Danio rerio srpr SRP receptor subunit alpha

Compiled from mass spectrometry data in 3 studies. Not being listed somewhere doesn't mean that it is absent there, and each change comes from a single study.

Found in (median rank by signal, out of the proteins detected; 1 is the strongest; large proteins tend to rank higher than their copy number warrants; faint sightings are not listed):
  embryo: rank 2900 of 7700 (1 study)
  larva: rank 3100 of 6000 (1 study)
  larval trunk: rank 3300 of 5700 (1 study)